**Psmd14, Proteasome (Prosome, macropain) 26S subunit, non-ATPase, 14 in Rattus norvegicus**

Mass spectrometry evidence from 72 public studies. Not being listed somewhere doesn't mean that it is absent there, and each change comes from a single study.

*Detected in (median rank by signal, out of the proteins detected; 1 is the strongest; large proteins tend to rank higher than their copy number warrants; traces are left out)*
oligodendrocyte precursor cells [#330 of 3400 (1 study)]
heart primordium [#620 of 7200 (1 study)]
INS-1E cells [#600 of 6300 (2 studies, 500 to 710)]
primitive heart tube [#640 of 7100 (1 study)]
spermatids [#510 of 4200 (1 study)]
PC12 cells [#520 of 3700 (2 studies, 330 to 710)]
spermatocytes [#620 of 4300 (1 study)]
Sertoli cells [#640 of 4400 (1 study)]
NR8383 cells [#750 of 6000 (1 study)]
testis [#710 of 4400 (2 studies, 690 to 740)]
cerebellar white matter [#820 of 4900 (1 study)]
ovary [#600 of 2400 (1 study)]
cerebellum molecular layer [#920 of 5100 (1 study)]
INS-1 cells [#940 of 5000 (1 study)]
submandibular gland [#910 of 4700 (1 study)]
left ventricle [#990 of 5400 (1 study)]
RCS cells [#780 of 3400 (1 study)]
skeletal muscle [#800 of 3400 (1 study)]
trigeminal ganglion [#970 of 4800 (1 study)]
cortical neurons [#820 of 3300 (2 studies, 560 to 1100)]
astrocytes [#880 of 3700 (1 study)]
primary hepatocytes [#680 of 2200 (1 study)]
skin [#410 of 780 (1 study)]
left atrium [#1100 of 5600 (1 study)]
thymus [#930 of 3800 (1 study)]
right atrium [#1100 of 5700 (1 study)]
lung [#1300 of 7600 (2 studies, 1200 to 1400)]
liver microtissues [#460 of 880 (1 study)]
bone marrow mesenchymal stromal cells [#1300 of 7300 (1 study)]
kidney [#1100 of 5100 (3 studies, 1000 to 1600)]
spinal cord [#1300 of 6700 (2 studies, 960 to 1700)]
medial amygdala [#1100 of 4500 (1 study)]
right ventricle [#1300 of 5300 (1 study)]
cultured neuronal cells [#1400 of 6300 (1 study)]
kidney tubules [#1400 of 5900 (1 study)]
liver [#1100 of 3600 (6 studies, 870 to 2100)]
nucleus accumbens [#1500 of 5900 (2 studies, 990 to 1900)]
atrial cardiomyocytes [#1300 of 4400 (1 study)]
cardiomyocytes [#1200 of 4000 (3 studies, 1100 to 1600)]
heart [#1300 of 4400 (5 studies, 520 to 1700)]
glomerulus [#1600 of 6200 (1 study)]
cardiomyocyte-neuron co-culture [#1000 of 2500 (1 study)]
R28 cells [#1400 of 4200 (1 study)]
heart left ventricle [#1200 of 3300 (3 studies, 1000 to 2300)]
cochlea [#1000 of 2000 (1 study)]
neurointermediate lobe of pituitary [#2000 of 7400 (2 studies, 1600 to 2500)]
hippocampus [#1600 of 4400 (9 studies, middle half 1300 to 1800)]
medial prefrontal cortex [#1600 of 4500 (1 study)]
brain [#1500 of 3600 (4 studies, 1100 to 1500)]
frontal cortex [#2000 of 5800 (2 studies, 1400 to 2500)]
cardiac fibroblasts [#1400 of 2800 (1 study)]
neocortex [#1700 of 3300 (1 study)]

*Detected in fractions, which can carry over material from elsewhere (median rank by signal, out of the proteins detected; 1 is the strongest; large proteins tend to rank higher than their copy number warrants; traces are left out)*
brain, synaptic vesicles [#190 of 3200 (1 study)]
INS-1E cells, cytoplasm [#290 of 6800 (1 study)]
INS-1E cells, membranes [#940 of 9300 (1 study)]
liver, microsomes [#740 of 5400 (1 study)]
INS-1E cells, nucleus [#2100 of 9300 (1 study)]

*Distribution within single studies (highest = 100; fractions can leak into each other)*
fractions of INS-1E cells: cytoplasm 100, whole 43, membranes 20, nucleus 9

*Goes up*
3 days of differentiation vs undifferentiated myoblasts — membrane-enriched fraction of rat L6 myoblast cell line differentiated into myotubes — 1.4x (n=3)
7-day myotubes vs undifferentiated myoblasts — membrane-enriched fraction of rat L6 myoblast cell line differentiated into myotubes — 1.8x (n=3)

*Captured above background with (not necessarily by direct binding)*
PDE2A2-mCherry pull-down vs mCherry alone — RFP-Trap pull-downs from neonatal rat ventricular myocytes — 3.4x (n=3)
PDE3A1-mCherry pull-down vs mCherry alone — RFP-Trap pull-downs from neonatal rat ventricular myocytes — 48x (n=3)

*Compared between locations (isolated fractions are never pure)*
cytoplasm vs total lysate — Rattus norvegicus INS-1E cells — 1.8x higher (n=3)
membrane fraction vs total lysate — Rattus norvegicus INS-1E cells — 2.5x lower (n=3)
nucleus vs total lysate — Rattus norvegicus INS-1E cells — 5.1x lower (n=3)
testis vs kidney — Rattus norvegicus — 1.5x higher (n=4)